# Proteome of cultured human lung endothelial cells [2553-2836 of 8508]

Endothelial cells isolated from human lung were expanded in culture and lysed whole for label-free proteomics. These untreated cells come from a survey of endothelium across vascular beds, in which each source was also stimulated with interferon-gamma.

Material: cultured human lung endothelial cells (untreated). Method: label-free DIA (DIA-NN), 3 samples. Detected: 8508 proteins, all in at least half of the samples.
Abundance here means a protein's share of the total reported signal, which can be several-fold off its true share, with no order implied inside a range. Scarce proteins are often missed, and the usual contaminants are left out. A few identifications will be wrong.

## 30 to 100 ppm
* Lysophosphatidylserine lipase ABHD12 (ABHD12) [Q8N2K0]
* Acetyl-CoA carboxylase 1 (ACACA) [Q13085]
* Peroxisomal acyl-coenzyme A oxidase 1 (ACOX1) [Q15067]
* Long-chain-fatty-acid--CoA ligase 1 (ACSL1) [P33121]
* Actin-related protein 10 (ACTR10) [Q9NZ32]
* Disintegrin and metalloproteinase domain-containing protein 9 (ADAM9) [Q13443]
* Aldehyde dehydrogenase X, mitochondrial (ALDH1B1) [P30837]
* Angiopoietin-related protein 4 (ANGPTL4) [Q9BY76]
* Methylthioribulose-1-phosphate dehydratase (APIP) [Q96GX9]
* ADP-ribosylation factor GTPase-activating protein 1 (ARFGAP1) [Q8N6T3]
* ADP-ribosylation factor GTPase-activating protein 3 (ARFGAP3) [Q9NP61]
* Rho guanine nucleotide exchange factor 17 (ARHGEF17) [Q96PE2]
* Rho guanine nucleotide exchange factor 2 (ARHGEF2) [Q92974]
* Rho guanine nucleotide exchange factor 7 (ARHGEF7) [Q14155]
* E3 ubiquitin-protein ligase ARIH1 (ARIH1) [Q9Y4X5]
* Armadillo repeat-containing X-linked protein 3 (ARMCX3) [Q9UH62]
* Probable bifunctional dTTP/UTP pyrophosphatase/methyltransferase protein (ASMTL) [O95671]
* Tether containing UBX domain for GLUT4 (ASPSCR1) [Q9BZE9]
* Cysteine protease ATG4B (ATG4B) [Q9Y4P1]
* V-type proton ATPase subunit D (ATP6V1D) [Q9Y5K8]
* Galactosylgalactosylxylosylprotein 3-beta-glucuronosyltransferase 3 (B3GAT3) [O94766]
* B-cell receptor-associated protein 29 (BCAP29) [Q9UHQ4]
* Bcl-2-like protein 1 (BCL2L1) [Q07817]
* Breakpoint cluster region protein (BCR) [P11274]
* Dehydrogenase/reductase SDR family member 6 (BDH2) [Q9BUT1]
* Golgi-resident adenosine 3',5'-bisphosphate 3'-phosphatase (BPNT2) [Q9NX62]
* Bystin (BYSL) [Q13895]
* UPF0598 protein C8orf82 (C8orf82) [Q6P1X6]
* Calcium/calmodulin-dependent protein kinase type II subunit gamma (CAMK2G) [Q13555]
* Caspase recruitment domain-containing protein 19 (CARD19) [Q96LW7]
* E3 ubiquitin-protein ligase CBL (CBL) [P22681]
* CD2-associated protein (CD2AP) [Q9Y5K6]
* Parafibromin (CDC73) [Q6P1J9]
* CDP-diacylglycerol--inositol 3-phosphatidyltransferase (CDIPT) [O14735]
* Cyclin-dependent kinase 11B (CDK11B/CDK11A) [P21127]
* CDK5 regulatory subunit-associated protein 3 (CDK5RAP3) [Q96JB5]
* Cyclin-dependent kinase 9 (CDK9) [P50750]
* Chitinase domain-containing protein 1 (CHID1) [Q9BWS9]
* Protein cholesin (CHLSN) [Q9BRJ6]
* Charged multivesicular body protein 4a (CHMP4A) [Q9BY43]
* Chromatin target of PRMT1 protein (CHTOP) [Q9Y3Y2]
* CDGSH iron-sulfur domain-containing protein 1 (CISD1) [Q9NZ45]
* Claudin-5 (CLDN5) [O00501]
* CAP-Gly domain-containing linker protein 1 (CLIP1) [P30622]
* ATP-dependent Clp protease proteolytic subunit, mitochondrial (CLPP) [Q16740]
* Collagen alpha-3(VI) chain (COL6A3) [P12111]
* COMM domain-containing protein 1 (COMMD1) [Q8N668]
* COMM domain-containing protein 9 (COMMD9) [Q9P000]
* COP9 signalosome complex subunit 7b (COPS7B) [Q9H9Q2]
* Copine-2 (CPNE2) [Q96FN4]
* Cleavage and polyadenylation specificity factor subunit 3 (CPSF3) [Q9UKF6]
* Ceramide-1-phosphate transfer protein (CPTP) [Q5TA50]
* Protein disulfide isomerase CRELD2 (CRELD2) [Q6UXH1]
* Cleavage stimulation factor subunit 3 (CSTF3) [Q12996]
* C-terminal-binding protein 1 (CTBP1) [Q13363]
* Collagen triple helix repeat-containing protein 1 (CTHRC1) [Q96CG8]
* CBP80/20-dependent translation initiation factor (CTIF) [O43310]
* Cytochrome b5 (CYB5A) [P00167]
* Dystroglycan 1 (DAG1) [Q14118]
* Death-associated protein kinase 3 (DAPK3) [O43293]
* Aspartate--tRNA ligase, mitochondrial (DARS2) [Q6PI48]
* ATP-dependent RNA helicase DDX39A (DDX39A) [O00148]
* ATP-dependent RNA helicase DDX54 (DDX54) [Q8TDD1]
* Dehydrogenase/reductase SDR family member 1 (DHRS1) [Q96LJ7]
* Dynein axonemal heavy chain 9 (DNAH9) [Q9NYC9]
* DnaJ homolog subfamily A member 3, mitochondrial (DNAJA3) [Q96EY1]
* Mitochondrial import inner membrane translocase subunit TIM14 (DNAJC19) [Q96DA6]
* Dynamin-3 (DNM3) [Q9UQ16]
* Dynamin-binding protein (DNMBP) [Q6XZF7]
* Dedicator of cytokinesis protein 1 (DOCK1) [Q14185]
* Deoxyhypusine hydroxylase (DOHH) [Q9BU89]
* Protein C-mannosyl-transferase DPY19L1 (DPY19L1) [Q2PZI1]
* D-aminoacyl-tRNA deacylase 1 (DTD1) [Q8TEA8]
* Probable rRNA-processing protein EBP2 (EBNA1BP2) [Q99848]
* Protein ecdysoneless homolog (ECD) [O95905]
* Eukaryotic translation initiation factor 1b (EIF1B/EIF1) [O60739]
* Translation initiation factor eIF2B subunit alpha (EIF2B1) [Q14232]
* Eukaryotic translation initiation factor 4E type 2 (EIF4E2) [O60573]
* Engulfment and cell motility protein 2 (ELMO2) [Q96JJ3]
* Echinoderm microtubule-associated protein-like 3 (EML3) [Q32P44]
* Exocyst complex component 6B (EXOC6B) [Q9Y2D4]
* Exosome complex component RRP40 (EXOSC3) [Q9NQT5]
* Fumarylacetoacetase (FAH) [P16930]
* Protein FAM50A (FAM50A) [Q14320]
* RNA 2'-O-methyltransferase FBLL1 (FBLL1/FBL) [A6NHQ2]
* Friend leukemia integration 1 transcription factor (FLI1) [Q01543]
* Formin-like protein 2 (FMNL2) [Q96PY5]
* Focadhesin (FOCAD) [Q5VW36]
* Ferritin light chain (FTL) [P02792]
* FYVE and coiled-coil domain-containing protein 1 (FYCO1) [Q9BQS8]
* Cyclin-G-associated kinase (GAK) [O14976]
* N-acetylgalactosaminyltransferase 7 (GALNT7) [Q86SF2]
* Glycine cleavage system H protein, mitochondrial (GCSH) [P23434]
* Golgi to ER traffic protein 4 homolog (GET4) [Q7L5D6]
* Gap junction alpha-1 protein (GJA1) [P17302]
* Guanine nucleotide-binding protein subunit alpha-13 (GNA13) [Q14344]
* Guanine nucleotide-binding protein subunit beta-4 (GNB4) [Q9HAV0]
* Glucosamine-6-phosphate deaminase 2 (GNPDA2) [Q8TDQ7]
* Golgi SNAP receptor complex member 1 (GOSR1) [O95249]
* Golgi SNAP receptor complex member 2 (GOSR2) [O14653]
* Growth factor receptor-bound protein 10 (GRB10) [Q13322]
* Gasdermin-E (GSDME) [O60443]
* Glycogen synthase kinase-3 beta (GSK3B) [P49841]
* Glutathione S-transferase Mu 3 (GSTM3) [P21266]
* Histone acetyltransferase type B catalytic subunit (HAT1) [O14929]
* Hepatoma-derived growth factor-related protein 3 (HDGFL3) [Q9Y3E1]
* Haloacid dehalogenase-like hydrolase domain-containing 5 (HDHD5) [Q9BXW7]
* HLA class I histocompatibility antigen, B alpha chain (HLA-B) [P01889]
* Heterogeneous nuclear ribonucleoprotein L-like (HNRNPLL) [Q8WVV9]
* Protein Hook homolog 3 (HOOK3) [Q86VS8]
* Heat shock factor-binding protein 1 (HSBP1) [O75506]
* Heat shock 70 kDa protein 13 (HSPA13) [P48723]
* Heat shock protein beta-8 (HSPB8) [Q9UJY1]
* Alpha-L-iduronidase (IDUA) [P35475]
* Protein Red (IK) [Q13123]
* U3 small nucleolar ribonucleoprotein protein IMP4 (IMP4) [Q96G21]
* Integrator complex subunit 1 (INTS1) [Q8N201]
* Interferon regulatory factor 2-binding protein 2 (IRF2BP2) [Q7Z5L9]
* Isochorismatase domain-containing protein 2 (ISOC2) [Q96AB3]
* Integrin beta-5 (ITGB5) [P18084]
* Isovaleryl-CoA dehydrogenase, mitochondrial (IVD) [P26440]
* Protein IWS1 homolog (IWS1) [Q96ST2]
* Kinesin-like protein KIF13A (KIF13A) [Q9H1H9]
* Kinesin-like protein KIF13B (KIF13B) [Q9NQT8]
* KIF-binding protein (KIFBP) [Q96EK5]
* KRR1 small subunit processome component homolog (KRR1) [Q13601]
* Leucine carboxyl methyltransferase 1 (LCMT1) [Q9UIC8]
* DNA ligase 4 (LIG4) [P49917]
* VIP36-like protein (LMAN2L) [Q9H0V9]
* Leupaxin (LPXN) [O60711]
* Leucine-rich repeat flightless-interacting protein 1 (LRRFIP1) [Q32MZ4]
* Lysophospholipase-like protein 1 (LYPLAL1) [Q5VWZ2]
* ADP-ribose glycohydrolase MACROD1 (MACROD1) [Q9BQ69]
* tRNA (guanine-N(7)-)-methyltransferase (METTL1) [Q9UBP6]
* [F-actin]-monooxygenase MICAL1 (MICAL1) [Q8TDZ2]
* [F-actin]-monooxygenase MICAL3 (MICAL3) [Q7RTP6]
* Helicase MOV-10 (MOV10) [Q9HCE1]
* Myosin phosphatase Rho-interacting protein (MPRIP) [Q6WCQ1]
* Large ribosomal subunit protein uL14m (MRPL14) [Q6P1L8]
* Large ribosomal subunit protein uL24m (MRPL24) [Q96A35]
* Large ribosomal subunit protein uL4m (MRPL4) [Q9BYD3]
* Large ribosomal subunit protein mL40 (MRPL40) [Q9NQ50]
* Large ribosomal subunit protein mL53 (MRPL53) [Q96EL3]
* Large ribosomal subunit protein mL54 (MRPL54) [Q6P161]
* Large ribosomal subunit protein bL9m (MRPL9) [Q9BYD2]
* Small ribosomal subunit protein uS15m (MRPS15) [P82914]
* Small ribosomal subunit protein uS17m (MRPS17) [Q9Y2R5]
* Small ribosomal subunit protein mS23 (MRPS23) [Q9Y3D9]
* Small ribosomal subunit protein mS33 (MRPS33) [Q9Y291]
* Small ribosomal subunit protein bS6m (MRPS6) [P82932]
* Exosome RNA helicase MTR4 (MTREX) [P42285]
* Metaxin-2 (MTX2) [O75431]
* N-alpha-acetyltransferase 50 (NAA50) [Q9GZZ1]
* Glutamine-dependent NAD(+) synthetase (NADSYN1) [Q6IA69]
* Nuclear cap-binding protein subunit 2 (NCBP2) [P52298]
* NADH dehydrogenase [ubiquinone] 1 beta subcomplex subunit 7 (NDUFB7) [P17568]
* NADH dehydrogenase [ubiquinone] iron-sulfur protein 4, mitochondrial (NDUFS4) [O43181]
* Serine/threonine-protein kinase Nek9 (NEK9) [Q8TD19]
* Nuclear factor 1 B-type (NFIB) [O00712]
* NHL repeat-containing protein 2 (NHLRC2) [Q8NBF2]
* Nucleolar protein 4-like (NOL4L) [Q96MY1]
* U3 small nucleolar RNA-associated protein NOL7 (NOL7) [Q9UMY1]
* H/ACA ribonucleoprotein complex subunit 3 (NOP10) [Q9NPE3]
* Nuclear receptor-binding protein (NRBP1) [Q9UHY1]
* Ribosome biogenesis protein NSA2 homolog (NSA2) [O95478]
* U8 snoRNA-decapping enzyme (NUDT16) [Q96DE0]
* ADP-ribose pyrophosphatase, mitochondrial (NUDT9) [Q9BW91]
* Nuclear pore complex protein Nup153 (NUP153) [P49790]
* Nuclear pore complex protein Nup160 (NUP160) [Q12769]
* Nucleoporin NUP188 (NUP188) [Q5SRE5]
* Nuclear pore glycoprotein p62 (NUP62) [P37198]
* Nuclear pore complex protein Nup88 (NUP88) [Q99567]
* Protein O-GlcNAcase (OGA) [O60502]
* Dynamin-like GTPase OPA1, mitochondrial (OPA1) [O60313]
* Oxysterol-binding protein-related protein 9 (OSBPL9) [Q96SU4]
* Phosphofurin acidic cluster sorting protein 1 (PACS1) [Q6VY07]
* Beta-parvin (PARVB) [Q9HBI1]
* Ethanolamine-phosphate cytidylyltransferase (PCYT2) [Q99447]
* Programmed cell death protein 10 (PDCD10) [Q9BUL8]
* Peflin (PEF1) [Q9UBV8]
* Geranylgeranyl transferase type-1 subunit beta (PGGT1B) [P53609]
* Pleckstrin homology-like domain family B member 1 (PHLDB1) [Q86UU1]
* GPI-anchor transamidase component PIGT (PIGT) [Q969N2]
* Peptidyl-prolyl cis-trans isomerase NIMA-interacting 4 (PIN4) [Q9Y237]
* Lysosomal phospholipase A and acyltransferase (PLA2G15) [Q8NCC3]
* Tissue-type plasminogen activator (PLAT) [P00750]
* Urokinase plasminogen activator surface receptor (PLAUR) [Q03405]
* Pleckstrin homology domain-containing family O member 2 (PLEKHO2) [Q8TD55]
* Phospholipid scramblase 3 (PLSCR3) [Q9NRY6]
* Patatin-like phospholipase domain-containing protein 6 (PNPLA6) [Q8IY17]
* Protein O-glucosyltransferase 1 (POGLUT1) [Q8NBL1]
* Polymerase delta-interacting protein 3 (POLDIP3) [Q9BY77]
* DNA-directed RNA polymerases I, II, and III subunit RPABC5 (POLR2L) [P62875]
* Serine/threonine-protein phosphatase 2A catalytic subunit alpha isoform (PPP2CA) [P67775]
* Serine/threonine-protein phosphatase 2A 56 kDa regulatory subunit epsilon isoform (PPP2R5E) [Q16537]
* Phosphatidylinositol 3,4,5-trisphosphate-dependent Rac exchanger 1 protein (PREX1) [Q8TCU6]
* Interferon-inducible double-stranded RNA-dependent protein kinase activator A (PRKRA) [O75569]
* Small ribosomal subunit protein mS39 (PTCD3) [Q96EY7]
* Tyrosine-protein phosphatase non-receptor type 23 (PTPN23) [Q9H3S7]
* Transcriptional activator protein Pur-alpha (PURA) [Q00577]
* Pseudouridylate synthase 7 homolog (PUS7) [Q96PZ0]
* Ras-related protein Rab-21 (RAB21) [Q9UL25]
* DNA repair protein RAD50 (RAD50) [Q92878]
* Ribonucleoprotein PTB-binding 1 (RAVER1) [Q8IY67]
* RNA binding protein fox-1 homolog 2 (RBFOX2) [O43251]
* Pre-mRNA-splicing factor RBM22 (RBM22) [Q9NW64]
* RNA 3'-terminal phosphate cyclase-like protein (RCL1) [Q9Y2P8]
* Rho-related GTP-binding protein RhoB (RHOB) [P62745]
* E3 ubiquitin-protein ligase RNF181 (RNF181) [Q9P0P0]
* Rho-associated protein kinase 2 (ROCK2) [O75116]
* Ribosomal protein uL30-like (RPL7L1) [Q6DKI1]
* Ribosomal protein S6 kinase alpha-3 (RPS6KA3) [P51812]
* Ras-related GTP-binding protein B (RRAGB/RRAGA) [Q5VZM2]
* Ribonucleoside-diphosphate reductase subunit M2 B (RRM2B) [Q7LG56]
* Deoxynucleoside triphosphate triphosphohydrolase SAMHD1 (SAMHD1) [Q9Y3Z3]
* Protein SCAF11 (SCAF11) [Q99590]
* Secretory carrier-associated membrane protein 2 (SCAMP2) [O15127]
* Selenocysteine lyase (SCLY) [Q96I15]
* Stromal cell-derived factor 2-like protein 1 (SDF2L1) [Q9HCN8]
* Septin-6 (SEPTIN6) [Q14141]
* SH3 domain-containing kinase-binding protein 1 (SH3KBP1) [Q96B97]
* SHC-transforming protein 1 (SHC1) [P29353]
* Solute carrier family 12 member 9 (SLC12A9) [Q9BXP2]
* ADP/ATP translocase 1 (SLC25A4) [P12235]
* Mothers against decapentaplegic homolog 1 (SMAD1/SMAD5) [Q15797]
* Stromal membrane-associated protein 1 (SMAP1) [Q8IYB5]
* SWI/SNF-related matrix-associated actin-dependent regulator of chromatin subfamily D member 2 (SMARCD2) [Q92925]
* Clathrin coat assembly protein AP180 (SNAP91/PICALM) [O60641]
* C-Jun-amino-terminal kinase-interacting protein 4 (SPAG9) [O60271]
* SRSF protein kinase 1 (SRPK1) [Q96SB4]
* Protein phosphatase Slingshot homolog 1 (SSH1) [Q8WYL5]
* Cohesin subunit SA-1 (STAG1) [Q8WVM7]
* Signal transducing adapter molecule 1 (STAM) [Q92783]
* Signal transducing adapter molecule 2 (STAM2) [O75886]
* Stromal interaction molecule 1 (STIM1) [Q13586]
* Serine/threonine-protein kinase 3 (STK3) [Q13188]
* Syntaxin-8 (STX8) [Q9UNK0]
* Sulfotransferase 1A3 (SULT1A3/SULT1A4) [P0DMM9]
* Formylglycine-generating enzyme (SUMF1) [Q8NBK3]
* Transcription elongation factor SPT4 (SUPT4H1) [P63272]
* Phosphatidate cytidylyltransferase, mitochondrial (TAMM41) [Q96BW9]
* Serine/threonine-protein kinase TAO3 (TAOK3) [Q9H2K8]
* TBC1 domain family member 13 (TBC1D13) [Q9NVG8]
* TBC1 domain family member 22A (TBC1D22A) [Q8WUA7]
* Transcription elongation factor A protein-like 1 (TCEAL1) [Q15170]
* Testis-expressed protein 264 (TEX264) [Q9Y6I9]
* Triokinase/FMN cyclase (TKFC) [Q3LXA3]
* Transmembrane protein 214 (TMEM214) [Q6NUQ4]
* Transmembrane protein 87A (TMEM87A) [Q8NBN3]
* Target of Myb1 membrane trafficking protein (TOM1) [O60784]
* TOM1-like protein 2 (TOM1L2) [Q6ZVM7]
* Thiopurine S-methyltransferase (TPMT) [P51580]
* Transformer-2 protein homolog alpha (TRA2A) [Q13595]
* Trafficking protein particle complex subunit 1 (TRAPPC1) [Q9Y5R8]
* E3 ubiquitin-protein ligase TRIM21 (TRIM21) [P19474]
* E3 ubiquitin-protein ligase TRIP12 (TRIP12) [Q14669]
* Pachytene checkpoint protein 2 homolog (TRIP13) [Q15645]
* TSC22 domain family protein 4 (TSC22D4) [Q9Y3Q8]
* U5 small nuclear ribonucleoprotein TSSC4 (TSSC4) [Q9Y5U2]
* Protein tweety homolog 3 (TTYH3) [Q9C0H2]
* Thioredoxin, mitochondrial (TXN2) [Q99757]
* Uveal autoantigen with coiled-coil domains and ankyrin repeats (UACA) [Q9BZF9]
* Ubiquitin-conjugating enzyme E2 D2 (UBE2D2) [P62837]
* Ubiquitin-conjugating enzyme E2 H (UBE2H) [P62256]
* Ubiquitin-protein ligase E3C (UBE3C) [Q15386]
* Ubiquitin conjugation factor E4 A (UBE4A) [Q14139]
* Ubiquitin domain-containing protein 1 (UBTD1) [Q9HAC8]
* UBX domain-containing protein 4 (UBXN4) [Q92575]
* Uridine-cytidine kinase-like 1 (UCKL1) [Q9NWZ5]
* Regulator of nonsense transcripts 2 (UPF2) [Q9HAU5]
* U3 small nucleolar RNA-associated protein 15 homolog (UTP15) [Q8TED0]
* Vacuolar protein sorting-associated protein 11 homolog (VPS11) [Q9H270]
* Vacuolar protein-sorting-associated protein 25 (VPS25) [Q9BRG1]
* Vacuolar protein sorting-associated protein 33A (VPS33A) [Q96AX1]
* Vacuolar protein sorting-associated protein 37A (VPS37A) [Q8NEZ2]
* WAS protein family homolog 6 (WASH6P) [Q9NQA3]
* Actin nucleation-promoting factor WASL (WASL) [O00401]
* WD repeat-containing protein 43 (WDR43) [Q15061]
* Protein YIPF4 (YIPF4) [Q9BSR8]
* Protein YIPF5 (YIPF5) [Q969M3]
* YLP motif-containing protein 1 (YLPM1) [P49750]
* ATP-dependent zinc metalloprotease YME1L1 (YME1L1) [Q96TA2]
* YTH domain-containing family protein 2 (YTHDF2) [Q9Y5A9]
* E3 ubiquitin-protein ligase ZNF598 (ZNF598) [Q86UK7]